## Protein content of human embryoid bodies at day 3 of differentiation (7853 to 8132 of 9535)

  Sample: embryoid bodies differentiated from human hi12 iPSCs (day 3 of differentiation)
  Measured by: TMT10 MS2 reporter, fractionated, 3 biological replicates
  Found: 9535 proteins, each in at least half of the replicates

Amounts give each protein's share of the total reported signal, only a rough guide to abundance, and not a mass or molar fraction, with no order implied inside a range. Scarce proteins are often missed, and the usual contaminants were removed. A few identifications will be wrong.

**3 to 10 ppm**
  ACP3 [P15309]
  ADAMTS12 [P58397]
  ADAT1 [Q9BUB4]
  ADGRG2 [Q8IZP9]
  AGAP3 [Q96P47]
  AGO3 [Q9H9G7]
  AKR1C1/AKR1C2 [Q04828]
  AKR1D1 [P51857]
  AMER1 [Q5JTC6]
  AMN1 [Q8IY45]
  AMPD3 [Q01432]
  ANGEL1 [Q9UNK9]
  AP4S1 [Q9Y587]
  APLF [Q8IW19]
  APOBEC3B [Q9UH17]
  ARHGAP45 [Q92619]
  ARSL [P51690]
  ATG10 [Q9H0Y0]
  ATP6V1F [Q16864]
  B3GALT5 [Q9Y2C3]
  B4GALT1 [P15291]
  BAK1 [Q16611]
  BCAR3 [O75815]
  BCL7C [Q8WUZ0]
  BEND5 [Q7L4P6]
  BICRAL [Q6AI39]
  BLOC1S1 [P78537]
  C19orf25 [Q9UFG5]
  C2CD3 [Q4AC94]
  C6orf47 [O95873]
  C6orf89 [Q6UWU4]
  CAB39L [Q9H9S4]
  CABLES1 [Q8TDN4]
  CACNG6 [Q9BXT2]
  CAMK1D [Q8IU85]
  CAPRIN2 [Q6IMN6]
  CDH11 [P55287]
  CDKL5 [O76039]
  CDKN3 [Q16667]
  CDPF1 [Q6NVV7]
  CENPO [Q9BU64]
  CENPX [A8MT69]
  CEP164 [Q9UPV0]
  CEP72 [Q9P209]
  CEPT1 [Q9Y6K0]
  CHST2 [Q9Y4C5]
  CHST7 [Q9NS84]
  CIAO2A [Q9H5X1]
  CLIC6 [Q96NY7]
  CLMN [Q96JQ2]
  COLGALT2 [Q8IYK4]
  COMP [P49747]
  CP [P00450]
  CRY2 [Q49AN0]
  CTDNEP1 [O95476]
  CTDSP2 [O14595]
  CTDSPL [O15194]
  DENND4B [O75064]
  DEPDC7 [Q96QD5]
  DGKD [Q16760]
  DGKE [P52429]
  DHRSX [Q8N5I4]
  DNAJB9 [Q9UBS3]
  DNAJC14 [Q6Y2X3]
  DNAJC30 [Q96LL9]
  DTD2 [Q96FN9]
  DYNC2I2 [Q96EX3]
  E4F1 [Q66K89]
  EFNB2 [P52799]
  EIF4E3 [Q8N5X7]
  EIF5A2 [Q9GZV4]
  ELAPOR2 [A8MWY0]
  ENDOD1 [O94919]
  ENGASE [Q8NFI3]
  EPM2AIP1 [Q7L775]
  ERN1 [O75460]
  ERRFI1 [Q9UJM3]
  ERVH48-1 [M5A8F1]
  F2R [P25116]
  F2RL1 [P55085]
  F3 [P13726]
  FABP6 [P51161]
  FBH1 [Q8NFZ0]
  FBXL12 [Q9NXK8]
  FCHSD1 [Q86WN1]
  FCSK [Q8N0W3]
  FGFR4 [P22455]
  FIGNL2 [A6NMB9]
  FLRT3 [Q9NZU0]
  FOLR1 [P15328]
  FRY [Q5TBA9]
  GAL [P22466]
  GAL3ST3 [Q96A11]
  GALNT10 [Q86SR1]
  GANC [Q8TET4]
  GEMIN7 [Q9H840]
  GLB1L3 [Q8NCI6]
  GLRX2 [Q9NS18]
  GLT8D2 [Q9H1C3]
  GPCPD1 [Q9NPB8]
  GPRASP3 [Q6PI77]
  GSTM5 [P46439]
  GTF2IRD1 [Q9UHL9]
  IFFO2 [Q5TF58]
  IFI35 [P80217]
  IFT20 [Q8IY31]
  IGFBP5 [P24593]
  IGFBPL1 [Q8WX77]
  IRX2 [Q9BZI1]
  ITGA4 [P13612]
  K7EQZ3, Kunitz-type protease inhibitor 2
  KATNBL1 [Q9H079]
  KBTBD6 [Q86V97]
  KCNAB2 [Q13303]
  KDM5D [Q9BY66]
  KIAA1549 [Q9HCM3]
  KLHDC7A [Q5VTJ3]
  KLHL5 [Q96PQ7]
  LIMS2 [Q7Z4I7]
  LIN54 [Q6MZP7]
  LIPT2 [A6NK58]
  LPCAT4 [Q643R3]
  LPL [P06858]
  LRCH1 [Q9Y2L9]
  LRRC8B [Q6P9F7]
  LRRC8E [Q6NSJ5]
  MACC1 [Q6ZN28]
  MANEA [Q5SRI9]
  MAP3K21 [Q5TCX8]
  MBP [P02686]
  MCPH1 [Q8NEM0]
  MGARP [Q8TDB4]
  MLH3 [Q9UHC1]
  MLKL [Q8NB16]
  MLPH [Q9BV36]
  MOB3B [Q86TA1]
  MOB4 [Q9Y3A3]
  MPO [P05164]
  MSL3 [Q8N5Y2]
  MT-ND4 [P03905]
  MTBP [Q96DY7]
  NAPB [Q9H115]
  NCBP2AS2 [Q69YL0]
  NCOA7 [Q8NI08]
  NDFIP1 [Q9BT67]
  NFYA [P23511]
  NLGN4X [Q8N0W4]
  NMI [Q13287]
  NMRK2 [Q9NPI5]
  NODAL [Q96S42]
  NR2C2 [P49116]
  NSL1 [Q96IY1]
  OGG1 [O15527]
  OLFML2A [Q68BL7]
  OPHN1 [O60890]
  OSCP1 [Q8WVF1]
  OVOL2 [Q9BRP0]
  P2RX4 [Q99571]
  PANK3 [Q9H999]
  PCDHB2 [Q9Y5E7]
  PCOLCE2 [Q9UKZ9]
  PDE9A [O76083]
  PGBD5 [Q8N414]
  PHETA2 [Q6ICB4]
  PHYHIPL [Q96FC7]
  PIEZO1 [Q92508]
  PLAT [P00750]
  PLCD3 [Q8N3E9]
  PLD1 [Q13393]
  PLEKHM1 [Q9Y4G2]
  PPP1R14B [Q96C90]
  PPP1R26 [Q5T8A7]
  PRDM2 [Q13029]
  PRICKLE2 [Q7Z3G6]
  PRNP [P04156]
  RAB22A [Q9UL26]
  RABIF [P47224]
  RASSF4 [Q9H2L5]
  RBL1 [P28749]
  RBM4B [Q9BQ04]
  RELB [Q01201]
  REX1BD [Q96EN9]
  RGS10 [O43665]
  RGS19 [P49795]
  RILPL1 [Q5EBL4]
  RNF139 [Q8WU17]
  RNF146 [Q9NTX7]
  RNF149 [Q8NC42]
  RNFT2 [Q96EX2]
  RTP1 [P59025]
  S100A9 [P06702]
  SCAMP5 [Q8TAC9]
  SCAND1 [P57086]
  SCG3 [Q8WXD2]
  SEMA4A [Q9H3S1]
  SETD5 [Q9C0A6]
  SETD7 [Q8WTS6]
  SFXN5 [Q8TD22]
  SH3YL1 [Q96HL8]
  SHB [Q15464]
  SIGMAR1 [Q99720]
  SIRT6 [Q8N6T7]
  SLC16A10 [Q8TF71]
  SLC19A2 [O60779]
  SLC19A3 [Q9BZV2]
  SLC23A2 [Q9UGH3]
  SLC35A2 [P78381]
  SLC35A5 [Q9BS91]
  SLC52A2 [Q9HAB3]
  SNAPC5 [O75971]
  SNRNP25 [Q9BV90]
  SNX25 [Q9H3E2]
  SOCS6 [O14544]
  SP110 [Q9HB58]
  SPAG1 [Q07617]
  SPATA33 [Q96N06]
  SRRD [Q9UH36]
  STRA6 [Q9BX79]
  SUPT3H [O75486]
  TADA2B [Q86TJ2]
  TAF4B [Q92750]
  TATDN2 [Q93075]
  TBC1D8B [Q0IIM8]
  TFPI2 [P48307]
  TGDS [O95455]
  THSD4 [Q6ZMP0]
  THSD7A [Q9UPZ6]
  TM2D2 [Q9BX73]
  TMC6 [Q7Z403]
  TMEM143 [Q96AN5]
  TMEM222 [Q9H0R3]
  TMOD2 [Q9NZR1]
  TMSB15B/TMSB15A [P0CG35]
  TMTC4 [Q5T4D3]
  TOB2 [Q14106]
  TOMM40L [Q969M1]
  TOMM6 [Q96B49]
  TOPAZ1 [Q8N9V7]
  TPGS2 [Q68CL5]
  TRIM46 [Q7Z4K8]
  TRIM54 [Q9BYV2]
  TSPAN9 [O75954]
  TTC39B [Q5VTQ0]
  TTL [Q8NG68]
  UBP1 [Q9NZI7]
  UNC5B [Q8IZJ1]
  UNKL [Q9H9P5]
  USB1 [Q9BQ65]
  WIPF3 [A6NGB9]
  XYLB [O75191]
  YIF1A [O95070]
  YIPF1 [Q9Y548]
  YJU2B [P13994]
  YY1AP1 [Q9H869]
  ZDHHC6 [Q9H6R6]
  ZNF12 [P17014]
  ZNF142 [P52746]
  ZNF174 [Q15697]
  ZNF20 [P17024]
  ZNF254 [O75437]
  ZNF282 [Q9UDV7]
  ZNF33B [Q06732]
  ZNF35 [P13682]
  ZNF428 [Q96B54]
  ZNF43 [P17038]
  ZNF521 [Q96K83]
  ZNF526 [Q8TF50]
  ZNF560 [Q96MR9]
  ZNF562 [Q6V9R5]
  ZNF626 [Q68DY1]
  ZNF627 [Q7L945]
  ZNF672 [Q499Z4]
  ZNF689 [Q96CS4]
  ZNF732 [B4DXR9]
  ZNF737 [O75373]
  ZNF814 [B7Z6K7]
  ZNHIT1 [O43257]
  ZNRF1 [Q8ND25]
  ZSCAN18 [Q8TBC5]
  ZSWIM1 [Q9BR11]